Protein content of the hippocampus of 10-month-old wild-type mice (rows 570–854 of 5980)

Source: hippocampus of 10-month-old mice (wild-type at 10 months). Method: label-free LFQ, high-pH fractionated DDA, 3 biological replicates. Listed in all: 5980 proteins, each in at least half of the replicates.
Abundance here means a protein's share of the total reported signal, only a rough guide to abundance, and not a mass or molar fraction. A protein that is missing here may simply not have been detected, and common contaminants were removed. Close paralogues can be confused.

570. Caskin-1 (Caskin1)  0.024%
571. Cytosolic non-specific dipeptidase (Cndp2)  0.024%
572. Clathrin light chain B (Cltb)  0.024%
573. Acyl-CoA-binding protein (Dbi)  0.024%
574. 26S proteasome non-ATPase regulatory subunit 2 (Psmd2)  0.024%
575. Guanine nucleotide-binding protein subunit beta-5 (Gnb5)  0.024%
576. Sodium/calcium exchanger 1 (Slc8a1)  0.024%
577. SH3 and multiple ankyrin repeat domains protein 1 (Shank1)  0.024%
578. Annexin A5 (Anxa5)  0.024%
579. Protocadherin 1 (Pcdh1)  0.024%
580. Leucine-rich PPR motif-containing protein, mitochondrial (Lrpprc)  0.024%
581. Sideroflexin-5 (Sfxn5)  0.024%
582. Protein phosphatase 1 regulatory subunit 7 (Ppp1r7)  0.024%
583. NADH dehydrogenase [ubiquinone] 1 alpha subcomplex subunit 7 (Ndufa7)  0.024%
584. Netrin receptor DCC (Dcc)  0.024%
585. Prolow-density lipoprotein receptor-related protein 1 (Lrp1)  0.024%
586. Guanine nucleotide-binding protein G(z) subunit alpha (Gnaz)  0.024%
587. Histone H1.0 (H1-0)  0.023%
588. Pyruvate dehydrogenase protein X component, mitochondrial (Pdhx)  0.023%
589. Tubulin beta-6 chain (Tubb6)  0.023%
590. Myristoylated alanine-rich C-kinase substrate (Marcks)  0.023%
591. Disintegrin and metalloproteinase domain-containing protein 22 (Adam22)  0.023%
592. Rap guanine nucleotide exchange factor 2 (Rapgef2)  0.023%
593. Sorting and assembly machinery component 50 homolog (Samm50)  0.023%
594. Coronin-1C (Coro1c)  0.023%
595. UTP--glucose-1-phosphate uridylyltransferase (Ugp2)  0.023%
596. Annexin A7 (Anxa7)  0.023%
597. Protein NipSnap homolog 2 (Nipsnap2)  0.023%
598. Kinesin-like protein KIF21A (Kif21a)  0.023%
599. Synaptogyrin-1 (Syngr1)  0.023%
600. Hippocalcin-like protein 4 (Hpcal4)  0.023%
601. Glycogen synthase kinase-3 beta (Gsk3b)  0.023%
602. Small ribosomal subunit protein uS5 (Rps2)  0.023%
603. PHD finger protein 24 (Phf24)  0.023%
604. Ras-related protein Rab-1B (Rab1b)  0.023%
605. Bifunctional glutamate/proline--tRNA ligase (Eprs1)  0.023%
606. OX-2 membrane glycoprotein (Cd200)  0.023%
607. Abl interactor 1 (Abi1)  0.023%
608. Oligodendrocyte-myelin glycoprotein (Omg)  0.023%
609. Spectrin beta chain, erythrocytic (Sptb)  0.022%
610. Guanine nucleotide-binding protein G(I)/G(S)/G(O) subunit gamma-7 (Gng7)  0.022%
611. Adenosylhomocysteinase (Ahcy)  0.022%
612. Inositol-trisphosphate 3-kinase A (Itpka)  0.022%
613. Neutral alpha-glucosidase AB (Ganab)  0.022%
614. Inositol monophosphatase 1 (Impa1)  0.022%
615. Secretory carrier-associated membrane protein 1 (Scamp1)  0.022%
616. Heterogeneous nuclear ribonucleoproteins C1/C2 (Hnrnpc)  0.022%
617. ERC protein 2 (Erc2)  0.022%
618. Cell adhesion molecule 2 (Cadm2)  0.022%
619. Hypoxanthine-guanine phosphoribosyltransferase (Hprt1)  0.022%
620. CLIP-associating protein 2 (Clasp2)  0.022%
621. Small ribosomal subunit protein eS8 (Rps8)  0.022%
622. Obg-like ATPase 1 (Ola1)  0.022%
623. Synaptopodin (Synpo)  0.022%
624. Gephyrin (Gphn)  0.022%
625. Proteasome subunit alpha type-7 (Psma7)  0.022%
626. Methyl-CpG-binding protein 2 (Mecp2)  0.022%
627. Ubiquitin carboxyl-terminal hydrolase 9X (Usp9x)  0.022%
628. Breast carcinoma-amplified sequence 1 homolog (Bcas1)  0.022%
629. Acyl-coenzyme A thioesterase 13 (Acot13)  0.022%
630. Mitochondrial fission 1 protein (Fis1)  0.021%
631. Cytochrome b5 type B (Cyb5b)  0.021%
632. Na(+)/H(+) exchange regulatory cofactor NHE-RF1 (Nherf1)  0.021%
633. MAGUK p55 subfamily member 2 (Mpp2)  0.021%
634. Carboxypeptidase E (Cpe)  0.021%
635. EF-hand domain-containing protein D2 (Efhd2)  0.021%
636. Cell adhesion molecule 3 (Cadm3)  0.021%
637. Proteasome subunit alpha type-6 (Psma6)  0.021%
638. Chronophin (Pdxp)  0.021%
639. Guanine nucleotide-binding protein subunit alpha-11 (Gna11)  0.021%
640. NADH dehydrogenase [ubiquinone] 1 beta subcomplex subunit 9 (Ndufb9)  0.021%
641. Hemoglobin subunit beta-1 (Hbbt1)  0.021%
642. IQ motif and SEC7 domain-containing protein 2 (Iqsec2)  0.021%
643. Cytosol aminopeptidase (Lap3)  0.021%
644. F-box/LRR-repeat protein 16 (Fbxl16)  0.021%
645. Septin-9 (Septin9)  0.021%
646. DNA damage-binding protein 1 (Ddb1)  0.021%
647. Metabotropic glutamate receptor 5 (Grm5)  0.021%
648. Heat shock-related 70 kDa protein 2 (Hspa2)  0.021%
649. Lymphocyte antigen 6H (Ly6h)  0.021%
650. Proteasome subunit beta type-5 (Psmb5)  0.021%
651. Glycerol-3-phosphate dehydrogenase 1-like protein (Gpd1l)  0.021%
652. LanC-like protein 2 (Lancl2)  0.021%
653. Sodium channel protein type 2 subunit alpha (Scn2a)  0.021%
654. NADH dehydrogenase [ubiquinone] 1 subunit C2 (Ndufc2)  0.021%
655. Tetraspanin-2 (Tspan2)  0.021%
656. Hsc70-interacting protein (St13)  0.021%
657. Hypoxia up-regulated protein 1 (Hyou1)  0.021%
658. Kinesin-like protein KIF2A (Kif2a)  0.021%
659. Glutathione S-transferase LANCL1 (Lancl1)  0.021%
660. Acyl carrier protein, mitochondrial (Ndufab1)  0.021%
661. Microtubule-associated protein RP/EB family member 2 (Mapre2)  0.02%
662. Glutamate receptor ionotropic, NMDA 1 (Grin1)  0.02%
663. Receptor-type tyrosine-protein phosphatase delta (Ptprd)  0.02%
664. UDP-N-acetylglucosamine--peptide N-acetylglucosaminyltransferase 110 kDa subunit (Ogt)  0.02%
665. ADP-ribosylation factor-like protein 8A (Arl8a)  0.02%
666. Gamma-adducin (Add3)  0.02%
667. Rho-associated protein kinase (Rock2)  0.02%
668. Vesicular glutamate transporter 2 (Slc17a6)  0.02%
669. GTP-binding protein Di-Ras2 (Diras2)  0.02%
670. Vesicular inhibitory amino acid transporter (Slc32a1)  0.02%
671. Trifunctional enzyme subunit beta, mitochondrial (Hadhb)  0.02%
672. Large ribosomal subunit protein uL3 (Rpl3)  0.02%
673. Long-chain specific acyl-CoA dehydrogenase, mitochondrial (Acadl)  0.02%
674. Cytochrome b-c1 complex subunit 8 (Uqcrq)  0.02%
675. Nucleolin (Ncl)  0.02%
676. Guanine nucleotide-binding protein G(I)/G(S)/G(O) subunit gamma-3 (Gng3)  0.02%
677. Sepiapterin reductase (Spr)  0.019%
678. Talin-1 (Tln1)  0.019%
679. 3-hydroxyacyl-CoA dehydrogenase type-2 (Hsd17b10)  0.019%
680. S-formylglutathione hydrolase (Esd)  0.019%
681. Tripeptidyl-peptidase 2 (Tpp2)  0.019%
682. Small ribosomal subunit protein uS17 (Rps11)  0.019%
683. Syntaxin-binding protein 5-like (Stxbp5l)  0.019%
684. Core histone macro-H2A.1 (Macroh2a1)  0.019%
685. Cathepsin D (Ctsd)  0.019%
686. Kinesin-1 heavy chain (Kif5b)  0.019%
687. Eukaryotic initiation factor 4A-III (Eif4a3)  0.019%
688. Electron transfer flavoprotein subunit beta (Etfb)  0.019%
689. Liprin-alpha-3 (Ppfia3)  0.019%
690. 26S proteasome non-ATPase regulatory subunit 1 (Psmd1)  0.019%
691. Catenin delta-2 (Ctnnd2)  0.019%
692. 3'(2'),5'-bisphosphate nucleotidase 1 (Bpnt1)  0.019%
693. cAMP-dependent protein kinase type II-beta regulatory subunit (Prkar2b)  0.019%
694. SH3 and multiple ankyrin repeat domains protein 3 (Shank3)  0.019%
695. Plasma membrane calcium-transporting ATPase 4 (Atp2b4)  0.019%
696. Regulating synaptic membrane exocytosis protein 1 (Rims1)  0.019%
697. Unconventional myosin-XVIIIa (Myo18a)  0.019%
698. Neurexin-1 (Nrxn1)  0.019%
699. Long-chain-fatty-acid--CoA ligase ACSBG1 (Acsbg1)  0.019%
700. Large ribosomal subunit protein eL13 (Rpl13)  0.019%
701. ATP-dependent RNA helicase DDX3X (Ddx3x/D1Pas1)  0.019%
702. DnaJ homolog subfamily A member 2 (Dnaja2)  0.019%
703. Adhesion G protein-coupled receptor L1 (Adgrl1)  0.019%
704. Leucine-rich repeat-containing protein 7 (Lrrc7)  0.019%
705. Neuromodulin (Gap43)  0.019%
706. RNA binding motif protein, X-linked-like-1 (Rbmxl1)  0.019%
707. Large ribosomal subunit protein eL15 (Rpl15)  0.019%
708. Large ribosomal subunit protein uL18 (Rpl5)  0.019%
709. Neural cell adhesion molecule L1 (L1cam)  0.019%
710. Epsin-1 (Epn1)  0.019%
711. Syntaxin-binding protein 5 (Stxbp5)  0.019%
712. Cytoskeleton-associated protein 5 (Ckap5)  0.019%
713. Lamin-B1 (Lmnb1)  0.019%
714. Vinculin (Vcl)  0.019%
715. Glyoxalase domain-containing protein 4 (Glod4)  0.019%
716. RasGAP-activating-like protein 1 (Rasal1)  0.019%
717. Large ribosomal subunit protein uL16 (Rpl10/Rpl10l)  0.019%
718. Secretory carrier-associated membrane protein 5 (Scamp5)  0.018%
719. ATPase family AAA domain-containing protein 5 (Atad5)  0.018%
720. BTB/POZ domain-containing protein KCTD12 (Kctd12)  0.018%
721. Amine oxidase [flavin-containing] B (Maob)  0.018%
722. Plexin-A4 (Plxna4)  0.018%
723. Rho guanine nucleotide exchange factor 2 (Arhgef2)  0.018%
724. NADH-cytochrome b5 reductase 3 (Cyb5r3)  0.018%
725. NADH dehydrogenase [ubiquinone] 1 alpha subcomplex subunit 2 (Ndufa2)  0.018%
726. Spliceosome RNA helicase Ddx39b (Ddx39b)  0.018%
727. Major prion protein (Prnp)  0.018%
728. Serine/threonine-protein phosphatase 2A 55 kDa regulatory subunit B alpha isoform (Ppp2r2a)  0.018%
729. Neurexin-3 (Nrxn3)  0.018%
730. Programmed cell death 6-interacting protein (Pdcd6ip)  0.018%
731. Large ribosomal subunit protein eL6 (Rpl6)  0.018%
732. Leukotriene A-4 hydrolase (Lta4h)  0.018%
733. MICOS complex subunit Mic25 (Chchd6)  0.018%
734. Sodium-dependent neutral amino acid transporter SLC6A17 (Slc6a17)  0.018%
735. SERPINE1 mRNA-binding protein 1 (Serbp1)  0.018%
736. Guanine nucleotide-binding protein G(I)/G(S)/G(O) subunit gamma-12 (Gng12)  0.018%
737. Small ribosomal subunit protein uS4 (Rps9)  0.018%
738. Kinesin heavy chain isoform 5C (Kif5c)  0.018%
739. Serine--tRNA ligase, cytoplasmic (Sars1)  0.018%
740. Actin-related protein 2/3 complex subunit 5 (Arpc5)  0.018%
741. NCK-interacting protein with SH3 domain (Nckipsd)  0.018%
742. 14-3-3 protein sigma (Sfn)  0.018%, detected in 2 of 3
743. Proteasome subunit beta type-1 (Psmb1)  0.018%
744. Synaptotagmin-7 (Syt7)  0.018%
745. Filamin, alpha (Flna)  0.018%
746. NADH dehydrogenase [ubiquinone] iron-sulfur protein 4, mitochondrial (Ndufs4)  0.018%
747. Proteasome subunit alpha type-1 (Psma1)  0.018%
748. cAMP-dependent protein kinase type II-alpha regulatory subunit (Prkar2a)  0.018%
749. 26S proteasome non-ATPase regulatory subunit 3 (Psmd3)  0.018%
750. NADH dehydrogenase [ubiquinone] iron-sulfur protein 5 (Ndufs5)  0.018%
751. Choline transporter-like protein 1 (Slc44a1)  0.018%
752. RNA-binding protein FUS (Fus)  0.018%
753. Dolichyl-diphosphooligosaccharide--protein glycosyltransferase subunit 1 (Rpn1)  0.018%
754. Actin, alpha cardiac muscle 1 (Actc1)  0.018%
755. Myosin light polypeptide 6 (Myl6)  0.018%
756. Nucleophosmin (Npm1)  0.018%
757. Propionyl-CoA carboxylase alpha chain, mitochondrial (Pcca)  0.018%
758. Eukaryotic initiation factor 4A-II (Eif4a2)  0.017%
759. Centromere protein V (Cenpv)  0.017%
760. Hemoglobin subunit alpha (Hba)  0.017%
761. Receptor expression-enhancing protein (Reep5)  0.017%
762. Basigin (Bsg)  0.017%
763. Basement membrane-specific heparan sulfate proteoglycan core protein (Hspg2)  0.017%
764. Serine hydrolase BPHL (Bphl)  0.017%
765. Adaptin ear-binding coat-associated protein 1 (Necap1)  0.017%
766. Tripartite motif-containing protein 2 (Trim2)  0.017%
767. Voltage-dependent calcium channel gamma-8 subunit (Cacng8)  0.017%
768. Monoglyceride lipase (Mgll)  0.017%
769. Inorganic pyrophosphatase (Ppa1)  0.017%
770. Myelin expression factor 2 (Myef2)  0.017%
771. Glutathione S-transferase A4 (Gsta4)  0.017%
772. NADH dehydrogenase [ubiquinone] iron-sulfur protein 7, mitochondrial (Ndufs7)  0.017%
773. Glycogen phosphorylase, muscle form (Pygm)  0.017%
774. Microtubule-associated protein 1 light chain 3 beta (Map1lc3b)  0.017%
775. Cytochrome b-c1 complex subunit 9 (Uqcr10)  0.017%
776. General vesicular transport factor p115 (Uso1)  0.017%
777. Phosphatidylinositol 5-phosphate 4-kinase type-2 beta (Pip4k2b)  0.017%
778. NADH dehydrogenase [ubiquinone] 1 beta subcomplex subunit 5, mitochondrial (Ndufb5)  0.017%
779. Protein lin-7 homolog C (Lin7c)  0.017%
780. Mitochondrial inner membrane m-AAA protease component AFG3L2 (Afg3l2)  0.017%
781. CD166 antigen (Alcam)  0.017%
782. Hydroxyacylglutathione hydrolase, mitochondrial (Hagh)  0.017%
783. DCC-interacting protein 13-alpha (Appl1)  0.017%
784. Small ribosomal subunit protein uS13 (Rps18)  0.017%
785. CAP-Gly domain-containing linker protein 2 (Clip2)  0.017%
786. LIM zinc-binding domain-containing Nebulette (Nebl)  0.017%
787. Protein RUFY3 (Rufy3)  0.017%
788. Small ribosomal subunit protein uS11 (Rps14)  0.017%
789. Growth factor receptor-bound protein 2 (Grb2)  0.017%
790. Isoleucine--tRNA ligase, mitochondrial (Iars2)  0.017%
791. LIM and SH3 domain protein 1 (Lasp1)  0.017%
792. Proteasome subunit alpha type-5 (Psma5)  0.017%
793. Ubiquitin carboxyl-terminal hydrolase 48 (Usp48)  0.017%
794. Serine/threonine-protein kinase MARK2 (Mark2)  0.017%
795. Protein transport protein Sec31A (Sec31a)  0.017%
796. Protein phosphatase 1E (Ppm1e)  0.017%
797. Isovaleryl-CoA dehydrogenase, mitochondrial (Ivd)  0.017%
798. Cullin-3 (Cul3)  0.017%
799. C-1-tetrahydrofolate synthase, cytoplasmic (Mthfd1)  0.016%
800. Dystonin (Dst)  0.016%
801. Inositol 1,4,5-trisphosphate-gated calcium channel ITPR1 (Itpr1)  0.016%
802. Receptor-type tyrosine-protein phosphatase S (Ptprs)  0.016%
803. Apoptosis-inducing factor 1, mitochondrial (Aifm1)  0.016%
804. Importin-5 (Ipo5)  0.016%
805. Prostaglandin E synthase 3 (Ptges3)  0.016%
806. Syntaphilin (Snph)  0.016%
807. Phosphofurin acidic cluster sorting protein 1 (Pacs1)  0.016%
808. NADH dehydrogenase [ubiquinone] iron-sulfur protein 8, mitochondrial (Ndufs8)  0.016%
809. Plasmolipin (Pllp)  0.016%
810. Kelch repeat and BTB domain-containing protein 11 (Kbtbd11)  0.016%
811. Valine--tRNA ligase (Vars1)  0.016%
812. Thimet oligopeptidase (Thop1)  0.016%
813. Tyrosine--tRNA ligase, cytoplasmic (Yars1)  0.016%
814. Small ribosomal subunit protein eS25 (Rps25)  0.016%
815. Astrocytic phosphoprotein PEA-15 (Pea15)  0.016%
816. Nesprin-1 (Syne1)  0.016%
817. Gamma-aminobutyric acid receptor subunit alpha-1 (Gabra1)  0.016%
818. Active breakpoint cluster region-related protein (Abr)  0.016%
819. Guanine nucleotide-binding protein G(s) subunit alpha isoforms short (Gnas)  0.016%
820. Ribose-phosphate pyrophosphokinase 1 (Prps1)  0.016%
821. Eukaryotic translation initiation factor 4 gamma 1 (Eif4g1)  0.016%
822. Acetyl-CoA acetyltransferase, cytosolic (Acat2)  0.016%
823. Fatty acid-binding protein 5 (Fabp5)  0.016%
824. Vesicle-associated membrane protein-associated protein B (Vapb)  0.016%
825. Alpha-aminoadipic semialdehyde dehydrogenase (Aldh7a1)  0.016%
826. Connector enhancer of kinase suppressor of ras 2 (Cnksr2)  0.016%
827. Cyclin-dependent kinase 5 (Cdk5)  0.016%
828. Spectrin beta chain (Sptbn4)  0.016%
829. Proteasome subunit alpha type-3 (Psma3)  0.016%
830. Thiosulfate sulfurtransferase (Tst)  0.016%
831. Peptidyl-prolyl cis-trans isomerase B (Ppib)  0.016%
832. Ubiquilin-2 (Ubqln2)  0.016%
833. Heterogeneous nuclear ribonucleoprotein H2 (Hnrnph2)  0.016%
834. ATP-dependent RNA helicase DDX1 (Ddx1)  0.016%
835. Propionyl-CoA carboxylase beta chain, mitochondrial (Pccb)  0.015%
836. Acylglycerol kinase, mitochondrial (Agk)  0.015%
837. Eukaryotic translation initiation factor 3 subunit A (Eif3a)  0.015%
838. Small ribosomal subunit protein uS7 (Rps5)  0.015%
839. COP9 signalosome complex subunit 4 (Cops4)  0.015%
840. calcium/calmodulin-dependent protein kinase (Camk2d)  0.015%
841. Neutral cholesterol ester hydrolase 1 (Nceh1)  0.015%
842. Large ribosomal subunit protein eL18 (Rpl18)  0.015%
843. Acidic leucine-rich nuclear phosphoprotein 32 family member A (Anp32a)  0.015%
844. Large ribosomal subunit protein P2 (Rplp2)  0.015%
845. Solute carrier family 12 member 2 (Slc12a2)  0.015%
846. Ephrin type-A receptor 4 (Epha4)  0.015%
847. Large ribosomal subunit protein uL2 (Rpl8)  0.015%
848. Catenin alpha-1 (Ctnna1)  0.015%
849. Electron transfer flavoprotein-ubiquinone oxidoreductase, mitochondrial (Etfdh)  0.015%
850. ribose-phosphate diphosphokinase (Prps1l1)  0.015%
851. Calcium/calmodulin-dependent protein kinase type 1D (Camk1d)  0.015%
852. Cell adhesion molecule 4 (Cadm4)  0.015%
853. Cytochrome c oxidase subunit 1 (Mtco1)  0.015%
854. MAP kinase-activating death domain protein (Madd)  0.015%